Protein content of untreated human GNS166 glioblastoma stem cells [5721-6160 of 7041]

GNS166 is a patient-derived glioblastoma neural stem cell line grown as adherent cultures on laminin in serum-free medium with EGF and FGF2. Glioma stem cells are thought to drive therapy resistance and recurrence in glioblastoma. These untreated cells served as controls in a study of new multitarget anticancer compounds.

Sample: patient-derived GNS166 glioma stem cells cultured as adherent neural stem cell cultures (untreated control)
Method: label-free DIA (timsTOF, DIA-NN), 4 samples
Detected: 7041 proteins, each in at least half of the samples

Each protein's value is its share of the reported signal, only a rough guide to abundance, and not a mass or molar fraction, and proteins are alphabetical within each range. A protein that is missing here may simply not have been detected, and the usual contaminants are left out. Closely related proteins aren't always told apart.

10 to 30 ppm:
ABCA3 [Q99758]; ABHD5 [Q8WTS1]; ABL1 [P00519]; ACAD8 [Q9UKU7]; ACVR1 [Q04771]; ADA [P00813]; ADCY6 [O43306]; ADCY9 [O60503]; AFTPH [Q6ULP2]; AGAP3 [Q96P47]; ALS2 [Q96Q42]; ANKRD46 [Q86W74]; ANKRD54 [Q6NXT1]; AP4E1 [Q9UPM8]; AP5B1 [Q2VPB7]; APC [P25054]; APPL2 [Q8NEU8]; ARAP1 [Q96P48]; ARFGEF3 [Q5TH69]; ARHGAP26 [Q9UNA1]; ARHGAP39 [Q9C0H5]; ARID4B [Q4LE39]; ARPIN [Q7Z6K5]; ARRDC1 [Q8N5I2]; ASAP2 [O43150]; ASF1B [Q9NVP2].
ASRGL1 [Q7L266]; ASXL2 [Q76L83]; ATE1 [O95260]; ATN1 [P54259]; ATP11B [Q9Y2G3]; ATP8A1 [Q9Y2Q0]; ATXN3 [P54252]; B4GALT4 [O60513]; BANP [Q8N9N5]; BARD1 [Q99728]; BBS7 [Q8IWZ6]; BCKDK [O14874]; BCR [P11274]; BDH2 [Q9BUT1]; BICD1 [Q96G01]; BIRC2 [Q13490]; BLTP1 [Q2LD37]; BNIP3L [O60238]; BOD1 [Q96IK1]; BRCA1 [P38398]; BRD7 [Q9NPI1]; BRWD1 [Q9NSI6]; BUB1 [O43683]; BUD13 [Q9BRD0]; C19orf47 [Q8N9M1]; C5orf22 [Q49AR2].
C9orf40 [Q8IXQ3]; C9orf72 [Q96LT7]; CAAP1 [Q9H8G2]; CADPS2 [Q86UW7]; CAND2 [O75155]; CBR4 [Q8N4T8]; CCDC186 [Q7Z3E2]; CCDC9 [Q9Y3X0]; CCND3 [P30281]; CCNL2 [Q96S94]; CD58 [P19256]; CDC45 [O75419]; CENPQ [Q7L2Z9]; CEP192 [Q8TEP8]; CEP76 [Q8TAP6]; CES2 [O00748]; CHPF [Q8IZ52]; CHRAC1 [Q9NRG0]; CIAO2B [Q9Y3D0]; CINP [Q9BW66]; CISD3 [P0C7P0]; CKAP2L [Q8IYA6]; CLMN [Q96JQ2]; CLN8 [Q9UBY8]; CLSPN [Q9HAW4]; CMTR2 [Q8IYT2].
CNKSR2 [Q8WXI2]; CNTN1 [Q12860]; CNTNAP3 [Q9BZ76]; COBLL1 [Q53SF7]; COL1A1 [P02452]; COMMD1 [Q8N668]; COPRS [Q9NQ92]; COQ3 [Q9NZJ6]; COQ8A [Q8NI60]; CORO2B [Q9UQ03]; CORO7 [P57737]; CPNE2 [Q96FN4]; CPS1 [P31327]; CRADD [P78560]; CRELD1 [Q96HD1]; CRIM1 [Q9NZV1]; CRTC2 [Q53ET0]; CSGALNACT2 [Q8N6G5]; CTH [P32929]; CTSF [Q9UBX1]; CTU2 [Q2VPK5]; CUTC [Q9NTM9]; CYFIP2 [Q96F07]; DALRD3 [Q5D0E6]; DCUN1D4 [Q92564]; DDHD1 [Q8NEL9].
DGKZ [Q13574]; DHRS11 [Q6UWP2]; DHRS4 [Q9BTZ2]; DICER1 [Q9UPY3]; DIS3L [Q8TF46]; DKK3 [Q9UBP4]; DMWD [Q09019]; DNAJC30 [Q96LL9]; DPY19L3 [Q6ZPD9]; DRAM2 [Q6UX65]; DTWD1 [Q8N5C7]; DZIP3 [Q86Y13]; EAF1 [Q96JC9]; EIF4EBP1 [Q13541]; ELF2 [Q15723]; EMC10 [Q5UCC4]; EMC8 [O43402]; ENTPD3 [O75355]; ERLEC1 [Q96DZ1]; ESRRA [P11474]; EVI5L [Q96CN4]; EXTL2 [Q9UBQ6]; FABP5 [Q01469]; FASTKD1 [Q53R41]; FBXL6 [Q8N531]; FBXO21 [O94952].
FBXO42 [Q6P3S6]; FHIP2A [Q5W0V3]; FLYWCH2 [Q96CP2]; FOSL1 [P15407]; FOXO1 [Q12778]; GALNS [P34059]; GALNT10 [Q86SR1]; GALT [P07902]; GAN [Q9H2C0]; GAS2L1 [Q99501]; GCC1 [Q96CN9]; GCHFR [P30047]; GEMIN8 [Q9NWZ8]; GEN1 [Q17RS7]; GFER [P55789]; GGA3 [Q9NZ52]; GGPS1 [O95749]; GIGYF1 [O75420]; GINS2 [Q9Y248]; GNAI1 [P63096]; GNPTAB [Q3T906]; GPAM [Q9HCL2]; GPATCH2 [Q9NW75]; GPC6 [Q9Y625]; GSKIP [Q9P0R6]; HDGFL3 [Q9Y3E1].
HDHD3 [Q9BSH5]; HEG1 [Q9ULI3]; HGSNAT [Q68CP4]; HMG20A [Q9NP66]; HMGN5 [P82970]; HMMR [O75330]; HOOK1 [Q9UJC3]; HOXB3 [P14651]; HPS5 [Q9UPZ3]; IFFO2 [Q5TF58]; IFITM3 [Q01628]; IFT172 [Q9UG01]; IFT46 [Q9NQC8]; IFT70A [Q86WT1]; IGFBP2 [P18065]; IL7R [P16871]; INPP1 [P49441]; INTS15 [Q96N11]; IQCB1 [Q15051]; IRAK4 [Q9NWZ3]; ITFG1 [Q8TB96]; ITGA5 [P08648]; JUNB [P17275]; KATNA1 [O75449]; KATNB1 [Q9BVA0]; KCNJ2 [P63252].
KCTD3 [Q9Y597]; KCTD5 [Q9NXV2]; KDM6A [O15550]; KLF16 [Q9BXK1]; KMT2C [Q8NEZ4]; KNOP1 [Q1ED39]; KRIT1 [O00522]; LDOC1 [O95751]; LONRF2 [Q1L5Z9]; LPCAT4 [Q643R3]; LRIF1 [Q5T3J3]; LRRC8B [Q6P9F7]; MAFG [O15525]; MAGI3 [Q5TCQ9]; MAN1C1 [Q9NR34]; MAP2 [P11137]; MARF1 [Q9Y4F3]; MBOAT7 [Q96N66]; MED21 [Q13503]; MED26 [O95402]; MEF2D [Q14814]; MGA [Q8IWI9]; MIF4GD [A9UHW6]; MKNK1 [Q9BUB5]; MMADHC [Q9H3L0]; MOB2 [Q70IA6].
MOCS3 [O95396]; MOSPD1 [Q9UJG1]; MRPL53 [Q96EL3]; MRPL55 [Q7Z7F7]; MTCL1 [Q9Y4B5]; MTERF4 [Q7Z6M4]; MTG2 [Q9H4K7]; MTNAP1 [Q9BSJ5]; MTRR [Q9UBK8]; MYCBP [Q99417]; N4BP1 [O75113]; NAAA [Q02083]; NAP1L5 [Q96NT1]; NAXD [Q8IW45]; NCOA2 [Q15596]; NDUFA7 [O95182]; NDUFAF7 [Q7L592]; NEIL3 [Q8TAT5]; NEK1 [Q96PY6]; NEURL4 [Q96JN8]; NFAT5 [O94916]; NFX1 [Q12986]; NGEF [Q8N5V2]; NGFR [P08138]; NHEJ1 [Q9H9Q4]; NOM1 [Q5C9Z4].
NOTCH1 [P46531]; NPEPL1 [Q8NDH3]; NPRL3 [Q12980]; NRG1 [Q02297]; NSL1 [Q96IY1]; NSRP1 [Q9H0G5]; NTRK2 [Q16620]; OGFRL1 [Q5TC84]; OPA3 [Q9H6K4]; OXSM [Q9NWU1]; PABIR2 [Q7Z309]; PAG1 [Q9NWQ8]; PAN2 [Q504Q3]; PAPOLG [Q9BWT3]; PAPSS2 [O95340]; PARP10 [Q53GL7]; PARP12 [Q9H0J9]; PBX1 [P40424]; PCLAF [Q15004]; PDIA5 [Q14554]; PDRG1 [Q9NUG6]; PECR [Q9BY49]; PFKFB4 [Q16877]; PHF19 [Q5T6S3]; PHF20L1 [A8MW92]; PIK3R3 [Q92569].
PIP4K2B [P78356]; PIP4P2 [Q8N4L2]; PISD [Q9UG56]; PITPNM1 [O00562]; PJA2 [O43164]; PLA2G4A [P47712]; PLEKHA1 [Q9HB21]; PLEKHO2 [Q8TD55]; PLPP2 [O43688]; PMEPA1 [Q969W9]; PNISR [Q8TF01]; PNPLA2 [Q96AD5]; PNPLA8 [Q9NP80]; POLR3D [P05423]; PPP1R21 [Q6ZMI0]; PRKAG2 [Q9UGJ0]; PRMT6 [Q96LA8]; PRR11 [Q96HE9]; PRSS23 [O95084]; PSMB10 [P40306]; PSRC1 [Q6PGN9]; PTPMT1 [Q8WUK0]; PTTG1/PTTG2 [O95997]; PYROXD1 [Q8WU10]; RAB2B [Q8WUD1]; RAB3B [P20337].
RAB3IP [Q96QF0]; RAB6B [Q9NRW1]; RAD51AP1 [Q96B01]; RAPGEF1 [Q13905]; RASSF8 [Q8NHQ8]; RBMS2 [Q15434]; RCE1 [Q9Y256]; RCN3 [Q96D15]; RCOR3 [Q9P2K3]; REEP6 [Q96HR9]; RELL1 [Q8IUW5]; REPIN1 [Q9BWE0]; RFFL [Q8WZ73]; RGL1 [Q9NZL6]; RICTOR [Q6R327]; RIDA [P52758]; RIMOC1 [A6NDU8]; RLIG1 [Q8N999]; RNASEL [Q05823]; RNF11 [Q9Y3C5]; RNF138 [Q8WVD3]; ROGDI [Q9GZN7]; ROR2 [Q01974]; RPS6KB2 [Q9UBS0]; RRN3 [Q9NYV6]; RSPRY1 [Q96DX4].
RTN1 [Q16799]; RTN4IP1 [Q8WWV3]; RWDD2A [Q9UIY3]; RXRA [P19793]; SAP130 [Q9H0E3]; SDR39U1 [Q9NRG7]; SECISBP2 [Q96T21]; SELENOO [Q9BVL4]; SEMA3C [Q99985]; SEPTIN5 [Q99719]; SERPINI1 [Q99574]; SESN2 [P58004]; SETD1A [O15047]; SEZ6 [Q53EL9]; SHROOM3 [Q8TF72]; SIPA1 [Q96FS4]; SIPA1L1 [O43166]; SIPA1L2 [Q9P2F8]; SIRT1 [Q96EB6]; SIRT6 [Q8N6T7]; SLC16A3 [O15427]; SLC25A15 [Q9Y619]; SLC25A16 [P16260]; SLC25A35 [Q3KQZ1]; SLC25A40 [Q8TBP6]; SLC39A3 [Q9BRY0].
SMAD1 [Q15797]; SMCR8 [Q8TEV9]; SMG6 [Q86US8]; SMG7 [Q92540]; SMTN [P53814]; SNX19 [Q92543]; SOS1 [Q07889]; SP2 [Q02086]; SP3 [Q02447]; SPAG7 [O75391]; SPATS2 [Q86XZ4]; SPIRE1 [Q08AE8]; SPP1 [P10451]; SSH2 [Q76I76]; SSH3 [Q8TE77]; ST3GAL1 [Q11201]; STXBP4 [Q6ZWJ1]; STXBP5 [Q5T5C0]; SUDS3 [Q9H7L9]; TADA3 [O75528]; TAF1 [P21675]; TAF5 [Q15542]; TAF9B [Q9HBM6]; TAPT1 [Q6NXT6]; TBC1D20 [Q96BZ9]; TBC1D2B [Q9UPU7].
TDP2 [O95551]; TDRD3 [Q9H7E2]; TECPR1 [Q7Z6L1]; TENT4B [Q8NDF8]; TEX30 [Q5JUR7]; TFDP1 [Q14186]; TGM2 [P21980]; TGOLN2 [O43493]; TIMM29 [Q9BSF4]; TMEM132A [Q24JP5]; TMEM147 [Q9BVK8]; TMEM222 [Q9H0R3]; TMEM248 [Q9NWD8]; TMEM53 [Q6P2H8]; TMEM62 [Q0P6H9]; TNKS [O95271]; TOMM40L [Q969M1]; TPPP3 [Q9BW30]; TPRN [Q4KMQ1]; TRADD [Q15628]; TRAF5 [O00463]; TRAPPC12 [Q8WVT3]; TRIM36 [Q9NQ86]; TROAP [Q12815]; TRPT1 [Q86TN4]; TRUB1 [Q8WWH5].
TSC2 [P49815]; TSEN15 [Q8WW01]; TSPAN14 [Q8NG11]; TSPYL2 [Q9H2G4]; TTC5 [Q8N0Z6]; TUFT1 [Q9NNX1]; TULP3 [O75386]; TXNDC16 [Q9P2K2]; TYW1 [Q9NV66]; UBE2G2 [P60604]; UBE2J1 [Q9Y385]; UBTD2 [Q8WUN7]; USE1 [Q9NZ43]; USF2 [Q15853]; USP34 [Q70CQ2]; USP38 [Q8NB14]; VPS13D [Q5THJ4]; WAC [Q9BTA9]; WARS2 [Q9UGM6]; WASHC2A [Q641Q2]; WDCP [Q9H6R7]; WDR59 [Q6PJI9]; WDR81 [Q562E7]; WIPI2 [Q9Y4P8]; WWC2 [Q6AWC2]; WWC3 [Q9ULE0].
XRCC3 [O43542]; XYLT2 [Q9H1B5]; YES1 [P07947]; YIPF1 [Q9Y548]; YJU2B [P13994]; ZBTB10 [Q96DT7]; ZBTB21 [Q9ULJ3]; ZBTB33 [Q86T24]; ZDHHC6 [Q9H6R6]; ZER1 [Q7Z7L7]; ZFP37 [Q9Y6Q3]; ZFP64 [Q9NTW7]; ZFP91 [Q96JP5]; ZHX1 [Q9UKY1]; ZKSCAN1 [P17029]; ZMAT2 [Q96NC0]; ZMYM1 [Q5SVZ6]; ZMYM2 [Q9UBW7]; ZNF362 [Q5T0B9]; ZNF654 [Q8IZM8]; ZNF665 [Q9H7R5]; ZNF667 [Q5HYK9]; ZNF687 [Q8N1G0]; ZNF91 [Q05481].